## Proteins co-purifying with TY-1-tagged BRCA1 lacking exon 11 versus an empty-vector control in irradiated human RPE1 cells

BRCA1 exon 11 encodes about 60% of the protein. The isoform that lacks it keeps the N-terminal RING domain and the C-terminal BRCT domains but is only partly active in homologous recombination. TP53- and BRCA1-deficient RPE1 hTERT cells expressing a doxycycline-inducible TY-1-tagged BRCA1 without exon 11 were irradiated with 5 Gy. One hour later, anti-TY-1 immunoprecipitates were compared with those from empty-vector cells.

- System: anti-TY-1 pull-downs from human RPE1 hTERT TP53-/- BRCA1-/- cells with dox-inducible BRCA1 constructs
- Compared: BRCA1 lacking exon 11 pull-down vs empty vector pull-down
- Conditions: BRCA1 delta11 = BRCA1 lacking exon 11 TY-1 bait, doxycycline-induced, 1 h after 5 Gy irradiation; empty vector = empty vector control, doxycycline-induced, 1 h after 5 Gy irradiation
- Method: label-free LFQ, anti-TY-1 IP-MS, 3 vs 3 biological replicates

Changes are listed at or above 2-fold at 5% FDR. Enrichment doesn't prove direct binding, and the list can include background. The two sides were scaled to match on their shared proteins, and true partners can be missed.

Of 275 proteins tested, 53 were enriched.

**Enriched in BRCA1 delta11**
- BRCA1 [18000-fold]
- LMNA [42-fold]
- RPS3A [12-fold]
- HSPA1A/HSPA1B [12-fold]
- HSPA5 [5.6-fold]
- SLC25A5 [5.4-fold]

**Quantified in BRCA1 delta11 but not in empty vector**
- ABLIM3 [3/3 replicates]
- BARD1 [3/3 replicates]
- BRCC3 [3/3 replicates]
- RBBP8 [3/3 replicates]
- UIMC1 [3/3 replicates]
- BABAM1 [3/3 replicates]
- BABAM2 [3/3 replicates]
- ABRAXAS1 [3/3 replicates]
- IDE [3/3 replicates]
- BRIP1 [3/3 replicates]
- PRKDC [3/3 replicates]
- ANKRD28 [3/3 replicates]
- PPP6R1 [3/3 replicates]
- ANKRD44 [3/3 replicates]
- RPL13A [3/3 replicates]
- RPS15A [3/3 replicates]
- PPP6C [3/3 replicates]
- RPS25 [3/3 replicates]
- NAV3 [3/3 replicates]
- RPL3 [3/3 replicates]
- AFAP1 [3/3 replicates]
- RPL9 [3/3 replicates]
- TNS2 [3/3 replicates]
- RPL27 [3/3 replicates]
- RPLP1 [3/3 replicates]
- RPS10 [3/3 replicates]
- EMD [3/3 replicates]
- TBK1 [3/3 replicates]
- NAP1L1 [3/3 replicates]
- EIF3H [3/3 replicates]
- PPP1R9B [3/3 replicates]
- EIF3D [3/3 replicates]
- PSMA6 [3/3 replicates]
- PPP6R2 [3/3 replicates]
- ANKRD26 [3/3 replicates]
- YWHAQ [3/3 replicates]
- KRT8 [3/3 replicates]
- EIF3G [3/3 replicates]
- PSMA7/PSMA8 [3/3 replicates]
- AZI2 [3/3 replicates]
- POLR2B [3/3 replicates]
- BAG2 [3/3 replicates]
- PSMA1 [3/3 replicates]
- TUBB3 [3/3 replicates]
- NAV2 [3/3 replicates]
- PPP1CA [3/3 replicates]
- TRMT112 [3/3 replicates]

The truncated bait still brings down partners that bind outside exon 11. These are BARD1 through the RING domain, and CtIP (RBBP8), BRIP1 and the BRCA1-A complex through the BRCT domains. Lamin A/C, HSP70, BiP and the ADP/ATP translocase are frequent background in immunoprecipitations and should not be read as specific partners.